**Mus musculus Dchs2 – Dachsous cadherin related 2**

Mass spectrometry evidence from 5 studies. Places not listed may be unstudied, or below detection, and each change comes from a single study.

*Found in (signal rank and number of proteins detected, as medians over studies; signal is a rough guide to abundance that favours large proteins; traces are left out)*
- urine; no. 330 of 640 (1 study)
- skeletal muscle; no. 2600 of 4600 (1 study)
- hippocampal neurons; no. 4100 of 8000 (1 study)

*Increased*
- kidney of adult mice | unilateral ureteral obstruction vs sham operation | 2× (n=5)

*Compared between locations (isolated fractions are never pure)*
- Mus musculus | cranial vs spinal motor neurons, both untreated at 0 h | 2.9× higher (n=2)